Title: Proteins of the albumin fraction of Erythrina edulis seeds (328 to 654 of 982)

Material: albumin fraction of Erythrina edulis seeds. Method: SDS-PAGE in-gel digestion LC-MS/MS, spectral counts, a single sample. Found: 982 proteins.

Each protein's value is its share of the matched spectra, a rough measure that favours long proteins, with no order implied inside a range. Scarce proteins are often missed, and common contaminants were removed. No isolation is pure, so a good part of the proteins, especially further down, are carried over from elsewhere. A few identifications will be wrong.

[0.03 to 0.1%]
2-Cys PRx – thioredoxin-dependent peroxiredoxin from Phaseolus vulgaris
ADF1 – Actin depolymerizing factor 1 from Glycine max
BTF3 – Nascent polypeptide-associated complex subunit beta from Mucuna pruriens
C6SVP9 – Chalcone-flavonone isomerase family protein from Glycine max
C6SW82 – Proteasome subunit alpha type from Glycine max
C6SY24 – glutathione transferase from Glycine max
C6SYT3 – Nascent polypeptide-associated complex subunit beta from Glycine max
C6SZW0 – NAC-A/B domain-containing protein from Glycine max
C6T072 – Glutaredoxin-dependent peroxiredoxin from Glycine max
C6T0Q0 – Nascent polypeptide-associated complex subunit beta from Glycine max
C6T1R3 – GTP-binding nuclear protein from Glycine max
C6TCR9 – AAA+ ATPase domain-containing protein from Glycine max
C6TEK4 – AAA+ ATPase domain-containing protein from Glycine max
C6TGJ4 – AB hydrolase-1 domain-containing protein from Glycine max
C6TGM0 – AAA+ ATPase domain-containing protein from Glycine max
C6TIP9 – Cysteine synthase from Glycine max
C6TKY2 – AB hydrolase-1 domain-containing protein from Glycine max
CAT – Catalase from Vigna radiata
CAT4 – Catalase from Glycine max
CAT5 – Catalase from Glycine max
CCT3 – T-complex protein 1 subunit gamma from Mucuna pruriens
chalcone – Chalcone-flavonone isomerase family protein from Glycine max
CHI1A – Chalcone--flavanone isomerase 1A from Glycine max
CHS – chalcone synthase from Neustanthus phaseoloides
CPN20 – 20 kDa chaperonin, chloroplastic from Mucuna pruriens
CR513_00981 – Vacuolar proton pump subunit B from Mucuna pruriens
CR513_06200 – NAC-A/B domain-containing protein from Mucuna pruriens
CR513_45595 – EP1-like glycoprotein 3 from Mucuna pruriens
CR513_52069 – NAC-A/B domain-containing protein from Mucuna pruriens
D0Y65_000826 – Nascent polypeptide-associated complex subunit beta from Glycine soja
D0Y65_001246 – EMB-1 protein from Glycine soja
D0Y65_002663 – Proteasome subunit alpha type from Glycine soja
D0Y65_002976 – Proteasome subunit alpha type from Glycine soja
D0Y65_004495 – thioredoxin-dependent peroxiredoxin from Glycine soja
D0Y65_004640 – Glucose-6-phosphate isomerase from Glycine soja
D0Y65_006186 – Em-like protein GEA6 from Glycine soja
D0Y65_006936 – Nascent polypeptide-associated complex subunit alpha-like protein from Glycine soja
D0Y65_008302 – 26S proteasome regulatory subunit 7 from Glycine soja
D0Y65_008493 – Catalase from Glycine soja
D0Y65_009001 – GTP-binding nuclear protein from Glycine soja
D0Y65_009002 – GTP-binding nuclear protein from Glycine soja
D0Y65_009003 – GTP-binding nuclear protein from Glycine soja
D0Y65_009627 – Aspartic proteinase nepenthesin-1 from Glycine soja
D0Y65_011400 – L-lactate dehydrogenase from Glycine soja
D0Y65_013248 – Eukaryotic peptide chain release factor GTP-binding subunit from Glycine soja
D0Y65_013467 – Catalase from Glycine soja
D0Y65_013977 – GTP-binding nuclear protein from Glycine soja
D0Y65_016164 – Bifunctional epoxide hydrolase 2 isoform B from Glycine soja
D0Y65_016902 – 26S proteasome regulatory subunit 7 isoform B from Glycine soja
D0Y65_017258 – Glutaredoxin-dependent peroxiredoxin from Glycine soja
D0Y65_019658 – Eukaryotic peptide chain release factor GTP-binding subunit from Glycine soja
D0Y65_020561 – 26S proteasome non-ATPase regulatory subunit 12-like A isoform A from Glycine soja
D0Y65_021960 – Proteasome subunit beta from Glycine soja
D0Y65_022163 – glutathione transferase from Glycine soja
D0Y65_022385 – Fasciclin-like arabinogalactan protein 1 from Glycine soja
D0Y65_022778 – Lactoylglutathione lyase from Glycine soja
D0Y65_022923 – Actin-depolymerizing factor 2 from Glycine soja
D0Y65_023168 – Translationally-controlled tumor protein-like isoform A from Glycine soja
D0Y65_024317 – T-complex protein 1 subunit gamma from Glycine soja
D0Y65_024346 – Proteasome subunit alpha type from Glycine soja
D0Y65_024648 – Glutaredoxin-dependent peroxiredoxin from Glycine soja
D0Y65_025167 – Vacuolar proton pump subunit B from Glycine soja
D0Y65_025694 – Proteasome subunit alpha type from Glycine soja
D0Y65_026326 – thioredoxin-dependent peroxiredoxin from Glycine soja
D0Y65_027805 – Peroxidase from Glycine soja
D0Y65_028389 – Vacuolar proton pump subunit B from Glycine soja
D0Y65_029640 – Nascent polypeptide-associated complex subunit beta from Glycine soja
D0Y65_029641 – Nascent polypeptide-associated complex subunit beta from Glycine soja
D0Y65_033307 – Nascent polypeptide-associated complex subunit beta from Glycine soja
D0Y65_033984 – Bifunctional epoxide hydrolase 2 isoform A from Glycine soja
D0Y65_034016 – Bifunctional epoxide hydrolase 2 from Glycine soja
D0Y65_034805 – Ribosomal protein from Glycine soja
D0Y65_037950 – Proteasome subunit alpha type from Glycine soja
D0Y65_040720 – Actin-depolymerizing factor 2 from Glycine soja
D0Y65_044313 – T-complex protein 1 subunit gamma from Glycine soja
D0Y65_045787 – L-lactate dehydrogenase from Glycine soja
D0Y65_046962 – Proteasome subunit alpha type from Glycine soja
D0Y65_048142 – glutathione transferase from Glycine soja
D0Y65_049309 – Vacuolar proton pump subunit B from Glycine soja
D0Y65_051294 – Nascent polypeptide-associated complex subunit alpha-like protein from Glycine soja
D0Y65_052449 – Cysteine synthase from Glycine soja
D0Y65_052642 – 26S protease regulatory subunit 7 from Glycine soja
D0Y65_053743 – Vacuolar proton pump subunit B from Glycine soja
D0Y65_055046 – Chalcone-flavonone isomerase family protein from Glycine soja
D5FUD7 – thioredoxin-dependent peroxiredoxin from Vigna radiata
DEO72_LG10g3676 – Vacuolar proton pump subunit B from Vigna unguiculata
DEO72_LG10g3721 – isopentenyl-diphosphate Delta-isomerase from Vigna unguiculata
DEO72_LG11g3231 – GTP-binding nuclear protein from Vigna unguiculata
DEO72_LG11g3232 – GTP-binding nuclear protein from Vigna unguiculata
DEO72_LG11g3776 – Catalase from Vigna unguiculata
DEO72_LG11g591 – Chaperonin GroES from Vigna unguiculata
DEO72_LG1g1424 – Glutamate decarboxylase from Vigna unguiculata
DEO72_LG1g1783 – FAS1 domain-containing protein from Vigna unguiculata
DEO72_LG1g3119 – glutathione transferase from Vigna unguiculata
DEO72_LG1g3120 – glutathione transferase from Vigna unguiculata
DEO72_LG1g3121 – glutathione transferase from Vigna unguiculata
DEO72_LG2g1602 – L-lactate dehydrogenase from Vigna unguiculata
DEO72_LG2g5140 – 26S proteasome regulatory subunit N5 from Vigna unguiculata
DEO72_LG3g3133 – Nascent polypeptide-associated complex subunit beta from Vigna unguiculata
DEO72_LG5g3129 – T-complex protein 1 subunit gamma from Vigna unguiculata
DEO72_LG6g1807 – Nascent polypeptide-associated complex subunit alpha from Vigna unguiculata
DEO72_LG6g2817 – thioredoxin-dependent peroxiredoxin from Vigna unguiculata
DEO72_LG6g435 – Nascent polypeptide-associated complex subunit beta from Vigna unguiculata
DEO72_LG7g1995 – Glucose-6-phosphate isomerase from Vigna unguiculata
DEO72_LG7g2959 – GTP-binding nuclear protein from Vigna unguiculata
DEO72_LG8g468 – 26S proteasome regulatory subunit T1 from Vigna unguiculata
DEO72_LG9g2338 – Translationally controlled tumor protein from Vigna unguiculata
DEO72_LG9g2553 – T-complex protein 1 subunit gamma from Vigna unguiculata
DEO72_LG9g3473 – Cubilin from Vigna unguiculata
DEO72_LG9g3715 – Proteasome subunit alpha type from Vigna unguiculata
DEO72_LG9g3745 – Vacuolar proton pump subunit B from Vigna unguiculata
EIF-5A2 – Eukaryotic translation initiation factor 5A from Mucuna pruriens
EPHX2 – Bifunctional epoxide hydrolase 2 from Mucuna pruriens
F5C0D3 – thioredoxin-dependent peroxiredoxin from Vigna unguiculata
GLX1 – Lactoylglutathione lyase from Mucuna pruriens
GLYMA_01G119600 – Uncharacterized protein from Glycine max
GLYMA_02G013600 – Proteasome subunit alpha type from Glycine max
GLYMA_03G056000 – Uncharacterized protein from Glycine max
GLYMA_03G120800 – NAC-A/B domain-containing protein from Glycine max
GLYMA_03G120900 – NAC-A/B domain-containing protein from Glycine max
GLYMA_03G262800 – AAA+ ATPase domain-containing protein from Glycine max
GLYMA_04G017500 – Catalase from Glycine max
GLYMA_05G058100 – L-lactate dehydrogenase from Glycine max
GLYMA_06G070500 – GTP-binding nuclear protein from Glycine max
GLYMA_08G051200 – Eukaryotic peptide chain release factor GTP-binding subunit from Glycine max
GLYMA_09G004300 – Lactoylglutathione lyase from Glycine max
GLYMA_09G044200 – TCTP domain-containing protein from Glycine max
GLYMA_09G192800 – Glutaredoxin-dependent peroxiredoxin from Glycine max
GLYMA_10G078400 – Thioredoxin domain-containing protein from Glycine max
GLYMA_10G222400 – Peroxidase from Glycine max
GLYMA_11G114000 – Nascent polypeptide-associated complex subunit beta from Glycine max
GLYMA_12G039900 – Nascent polypeptide-associated complex subunit beta from Glycine max
GLYMA_19G242300 – Cysteine synthase from Glycine max
GLYMA_19G261800 – AAA+ ATPase domain-containing protein from Glycine max
GLYMA_20G241500 – Chalcone-flavonone isomerase family protein from Glycine max
glysoja_024557 – Proteasome subunit alpha type-5 from Glycine soja
glysoja_025797 – Epoxide hydrolase 2 from Glycine soja
glysoja_025827 – Epoxide hydrolase 2 from Glycine soja
glysoja_026213 – Ribosomal protein from Glycine soja
glysoja_028707 – Eukaryotic peptide chain release factor GTP-binding subunit from Glycine soja
glysoja_029498 – Nascent polypeptide-associated complex subunit alpha-like protein from Glycine soja
glysoja_032295 – GTP-binding nuclear protein from Glycine soja
glysoja_033792 – 26S protease regulatory subunit 7 from Glycine soja
glysoja_037682 – Proteasome subunit alpha type-5 from Glycine soja
glysoja_041989 – Proteasome subunit alpha type from Glycine soja
glysoja_049391 – Nascent polypeptide-associated complex subunit beta from Glycine soja
GSTF10 – glutathione transferase from Mucuna pruriens
GSTF13 – glutathione transferase from Glycine max
GSTF5 – glutathione transferase from Glycine max
GSTF9 – glutathione transferase from Mucuna pruriens
HKW66_Vig0031790 – L-lactate dehydrogenase from Phaseolus angularis
HKW66_Vig0036770 – chitinase from Phaseolus angularis
HKW66_Vig0047430 – Nascent polypeptide-associated complex subunit alpha-like protein from Phaseolus angularis
HKW66_Vig0054960 – thioredoxin-dependent peroxiredoxin from Phaseolus angularis
HKW66_Vig0069730 – fumarylacetoacetase from Phaseolus angularis
HKW66_Vig0078470 – Fasciclin-like arabinogalactan protein from Phaseolus angularis
HKW66_Vig0084350 – Eukaryotic translation initiation factor 5A from Phaseolus angularis
HKW66_Vig0088320 – Chaperonin from Phaseolus angularis
HKW66_Vig0093780 – Catalase from Phaseolus angularis
HKW66_Vig0098880 – GTP-binding nuclear protein from Phaseolus angularis
HKW66_Vig0098890 – GTP-binding nuclear protein from Phaseolus angularis
HKW66_Vig0111020 – Vacuolar proton pump subunit B from Phaseolus angularis
HKW66_Vig0120500 – T-complex protein 1 subunit gamma from Phaseolus angularis
HKW66_Vig0138390 – Nascent polypeptide-associated complex subunit beta from Phaseolus angularis
HKW66_Vig0168740 – alanine transaminase from Phaseolus angularis
HKW66_Vig0168850 – 26S proteasome regulatory subunit 7 26S proteasome from Phaseolus angularis
HKW66_Vig0177840 – Glucose-6-phosphate isomerase from Phaseolus angularis
HKW66_Vig0180960 – glutathione transferase from Phaseolus angularis
HKW66_Vig0180980 – glutathione transferase from Phaseolus angularis
HKW66_Vig0196080 – Vacuolar-sorting receptor 1 proaleurein-binding protein from Phaseolus angularis
HKW66_Vig0198240 – Proteasome subunit alpha type from Phaseolus angularis
HKW66_Vig0198490 – Vacuolar proton pump subunit B from Phaseolus angularis
HKW66_Vig0233260 – T-complex protein 1 subunit gamma from Phaseolus angularis
HKW66_Vig0235420 – Translationally-controlled tumor protein-like protein from Phaseolus angularis
HKW66_Vig0258170 – Eukaryotic peptide chain release factor GTP-binding subunit from Phaseolus angularis
Ipi – isopentenyl-diphosphate Delta-isomerase from Pueraria montana
KK1_001555 – L-lactate dehydrogenase from Cajanus cajan
KK1_002006 – Eukaryotic translation initiation factor 5A from Cajanus cajan
KK1_003554 – Stem-specific protein TSJT1 from Cajanus cajan
KK1_006499 – thioredoxin-dependent peroxiredoxin from Cajanus cajan
KK1_008385 – Vacuolar proton pump subunit B from Cajanus cajan
KK1_011306 – 26S protease regulatory subunit 7 from Cajanus cajan
KK1_017111 – Actin-depolymerizing factor 2 from Cajanus cajan
KK1_021887 – Nascent polypeptide-associated complex subunit beta from Cajanus cajan
KK1_024163 – 26S proteasome non-ATPase regulatory subunit 12 from Cajanus cajan
KK1_029192 – EMB-1 protein from Cajanus cajan
KK1_031852 – GTP-binding nuclear protein from Cajanus cajan
KK1_031855 – GTP-binding nuclear protein from Cajanus cajan
KK1_032647 – GTP-binding nuclear protein from Cajanus cajan
KK1_033522 – Nascent polypeptide-associated complex subunit beta from Cajanus cajan
KK1_034926 – 26S protease regulatory subunit 7 from Cajanus cajan
KK1_036320 – T-complex protein 1 subunit gamma from Cajanus cajan
KK1_036427 – GDSL esterase/lipase At5g45920 family from Cajanus cajan
KK1_039347 – Vacuolar proton pump subunit B from Cajanus cajan
KK1_042060 – GTP-binding nuclear protein from Cajanus cajan
KK1_042364 – 20 kDa chaperonin, chloroplastic from Cajanus cajan
KK1_044837 – Nascent polypeptide-associated complex subunit beta from Cajanus cajan
KK1_045877 – Cysteine synthase from Cajanus cajan
LOC100305550 – Ribosomal protein from Glycine max
LOC100499771 – Glutaredoxin-dependent peroxiredoxin from Glycine max
LOC100499834 – Nascent polypeptide-associated complex subunit beta from Glycine max
LOC100500678 – Nascent polypeptide-associated complex subunit beta from Glycine max
LOC100779787 – AAA+ ATPase domain-containing protein from Glycine max
LOC100784412 – Eukaryotic peptide chain release factor GTP-binding subunit from Glycine max
LOC100784561 – Peptidase A1 domain-containing protein from Glycine max
LOC100791429 – Vacuolar proton pump subunit B from Glycine max
LOC100791893 – PCI domain-containing protein from Glycine max
LOC100791967 – NAC-A/B domain-containing protein from Glycine max
LOC100792921 – Proteasome subunit alpha type from Glycine max
LOC100793764 – Vacuolar proton pump subunit B from Glycine max
LOC100797380 – Proteasome subunit alpha type from Glycine max
LOC100802143 – T-complex protein 1 subunit gamma from Glycine max
LOC100802931 – AB hydrolase-1 domain-containing protein from Glycine max
LOC100803035 – L-lactate dehydrogenase from Glycine max
LOC100803124 – Proteasome subunit alpha type from Glycine max
LOC100804483 – Vacuolar proton pump subunit B from Glycine max
LOC100808731 – Proteasome subunit alpha type from Glycine max
LOC100809452 – Glucose-6-phosphate isomerase from Glycine max
LOC100810291 – Proteasome subunit beta from Glycine max
LOC100811159 – AB hydrolase-1 domain-containing protein from Glycine max
LOC100811690 – AB hydrolase-1 domain-containing protein from Glycine max
LOC100812544 – AB hydrolase-1 domain-containing protein from Glycine max
LOC100813011 – ADF-H domain-containing protein from Glycine max
LOC100813067 – GTP-binding nuclear protein from Glycine max
LOC100813370 – T-complex protein 1 subunit gamma from Glycine max
LOC100813605 – GTP-binding nuclear protein from Glycine max
LOC100814088 – Vacuolar proton pump subunit B from Glycine max
LOC100814766 – FAS1 domain-containing protein from Glycine max
LOC100817016 – PCI domain-containing protein from Glycine max
LOC100817464 – thioredoxin-dependent peroxiredoxin from Glycine max
LOC100819051 – Proteasome subunit alpha type from Glycine max
LOC106753888 – Nascent polypeptide-associated complex subunit alpha-like protein 1 from Vigna radiata
LOC106755235 – glutathione transferase from Vigna radiata
LOC106756107 – Nascent polypeptide-associated complex subunit beta from Vigna radiata
LOC106757998 – thioredoxin-dependent peroxiredoxin from Vigna radiata
LOC106759348 – Vacuolar proton pump subunit B from Vigna radiata
LOC106759584 – isopentenyl-diphosphate Delta-isomerase from Vigna radiata
LOC106759639 – 20 kDa chaperonin, chloroplastic from Vigna radiata
LOC106760842 – Nascent polypeptide-associated complex subunit beta from Vigna radiata
LOC106761894 – GTP-binding nuclear protein from Vigna radiata
LOC106761895 – GTP-binding nuclear protein from Vigna radiata
LOC106765254 – Glucose-6-phosphate isomerase from Vigna radiata
LOC106765855 – L-lactate dehydrogenase from Vigna radiata
LOC106770340 – 26S proteasome non-ATPase regulatory subunit 12 homolog A from Vigna radiata
LOC106770717 – Eukaryotic peptide chain release factor GTP-binding subunit from Vigna radiata
LOC106770758 – Proteasome subunit alpha type from Vigna radiata
LOC106771147 – Translationally-controlled tumor protein homolog from Vigna radiata
LOC106772148 – Vacuolar proton pump subunit B from Vigna radiata
LOC106772346 – Vacuolar-sorting receptor 1 from Vigna radiata
LOC106774342 – T-complex protein 1 subunit gamma from Vigna radiata
LOC106778198 – 26S proteasome regulatory subunit 7 from Vigna radiata
LOC106779611 – Fasciclin-like arabinogalactan protein 1 from Vigna radiata
LR48_Vigan01g215100 – L-lactate dehydrogenase from Phaseolus angularis
LR48_Vigan01g276100 – Eukaryotic translation initiation factor 5A from Phaseolus angularis
LR48_Vigan02g177100 – T-complex protein 1 subunit gamma from Phaseolus angularis
LR48_Vigan03g207500 – NAC-A/B domain-containing protein from Phaseolus angularis
LR48_Vigan03g247300 – thioredoxin-dependent peroxiredoxin from Phaseolus angularis
LR48_Vigan04g047300 – Eukaryotic translation initiation factor 5A from Phaseolus angularis
LR48_Vigan04g215700 – GTP-binding nuclear protein from Phaseolus angularis
LR48_Vigan05g014800 – Nascent polypeptide-associated complex subunit beta from Phaseolus angularis
LR48_Vigan07g203200 – Glucose-6-phosphate isomerase from Phaseolus angularis
LR48_Vigan08g175200 – Nascent polypeptide-associated complex subunit beta from Phaseolus angularis
LR48_Vigan09g038100 – Catalase from Phaseolus angularis
LR48_Vigan09g096000 – FAS1 domain-containing protein from Phaseolus angularis
LR48_Vigan09g196900 – Fumarylacetoacetase from Phaseolus angularis
LR48_Vigan11g002800 – alanine transaminase from Phaseolus angularis
LR48_Vigan598s000100 – Lactoylglutathione lyase from Phaseolus angularis
P32290 – Catalase from Vigna radiata
PAE1 – Proteasome subunit alpha type-5 from Glycine max
PAF1 – Proteasome subunit alpha type from Mucuna pruriens
PGI1 – Glucose-6-phosphate isomerase from Mucuna pruriens
PHAVU_001G117000g – NAC-A/B domain-containing protein from Phaseolus vulgaris
PHAVU_001G1941000g – thioredoxin-dependent peroxiredoxin from Phaseolus vulgaris
PHAVU_002G267700g – PCI domain-containing protein from Phaseolus vulgaris
PHAVU_002G327100g – Eukaryotic peptide chain release factor GTP-binding subunit from Phaseolus vulgaris
PHAVU_003G187500g – Eukaryotic translation initiation factor 5A from Phaseolus vulgaris
PHAVU_003G219400g – L-lactate dehydrogenase from Phaseolus vulgaris
PHAVU_004G133600g – T-complex protein 1 subunit gamma from Phaseolus vulgaris
PHAVU_005G031400g – Nascent polypeptide-associated complex subunit beta from Phaseolus vulgaris
PHAVU_006G149400g – Lactoylglutathione lyase from Phaseolus vulgaris
PHAVU_007G018000g – Vacuolar proton pump subunit B from Phaseolus vulgaris
PHAVU_007G021000g – Proteasome subunit alpha type from Phaseolus vulgaris
PHAVU_007G114900g – T-complex protein 1 subunit gamma from Phaseolus vulgaris
PHAVU_007G161900g – GST N-terminal domain-containing protein from Phaseolus vulgaris
PHAVU_008G050000g – Vacuolar proton pump subunit B from Phaseolus vulgaris
PHAVU_009G011100g – Catalase from Phaseolus vulgaris
PHAVU_009G095400g – GTP-binding nuclear protein from Phaseolus vulgaris
PHAVU_009G095500g – GTP-binding nuclear protein from Phaseolus vulgaris
PHAVU_010G122200g – AAA+ ATPase domain-containing protein from Phaseolus vulgaris
PHAVU_011G041900g – Nascent polypeptide-associated complex subunit beta from Phaseolus vulgaris
PHAVU_L002800g – isopentenyl-diphosphate Delta-isomerase from Phaseolus vulgaris
Q9FQD6 – glutathione transferase from Glycine max
RPT1 – 26S proteasome regulatory subunit 7 from Mucuna pruriens
SLE2 – Protein SLE2 from Glycine max
SLE3 – Protein SLE3 from Glycine max
SPS – Sucrose-phosphate synthase from Mucuna pruriens
T2DMF0 – 26S proteasome ATPase subunit from Phaseolus vulgaris
T2DN87 – 26S protease regulatory subunit from Phaseolus vulgaris
T2DN96 – Catalase from Phaseolus vulgaris
TCTP – Translationally-controlled tumor protein homolog from Glycine max
VHA-B2 – Vacuolar proton pump subunit B from Mucuna pruriens
Vigan.01G008200 – Eukaryotic peptide chain release factor GTP-binding subunit from Vigna angularis
Vigan.01G316500 – chitinase from Vigna angularis
Vigan.01G378900 – L-lactate dehydrogenase from Vigna angularis
Vigan.01G457200 – Eukaryotic translation initiation factor 5A from Vigna angularis
Vigan.02G020900 – Catalase from Vigna angularis
Vigan.02G252800 – Eukaryotic translation initiation factor 5A from Vigna angularis
Vigan.02G297700 – 20 kDa chaperonin, chloroplastic from Vigna angularis
Vigan.03G183500 – Glucose-6-phosphate isomerase from Vigna angularis
Vigan.04G062600 – Vacuolar proton pump subunit B from Vigna angularis
Vigan.04G068400 – isopentenyl-diphosphate Delta-isomerase from Vigna angularis
Vigan.04G351300 – thioredoxin-dependent peroxiredoxin from Vigna angularis
Vigan.05G091000 – Fumarylacetoacetase from Vigna angularis
Vigan.05G245400 – glutathione transferase from Vigna angularis
Vigan.05G245900 – glutathione transferase from Vigna angularis
Vigan.06G177600 – Lactoylglutathione lyase from Vigna angularis
Vigan.06G226000 – Nascent polypeptide-associated complex subunit beta from Vigna angularis
Vigan.07G239800 – Nascent polypeptide-associated complex subunit beta from Vigna angularis
Vigan.08G020100 – Vacuolar proton pump subunit B from Vigna angularis
Vigan.08G023200 – Proteasome subunit alpha type from Vigna angularis
Vigan.08G050700 – EGF-like domain-containing protein from Vigna angularis
Vigan.08G149100 – T-complex protein 1 subunit gamma from Vigna angularis
Vigan.08G174000 – TCTP domain-containing protein from Vigna angularis
Vigan.09G185800 – AAA+ ATPase domain-containing protein from Vigna angularis
Vigan.09G186800 – alanine transaminase from Vigna angularis
Vigan.11G205000 – T-complex protein 1 subunit gamma from Vigna angularis
WBb225L1.13 – Nascent polypeptide-associated complex subunit beta from Glycine max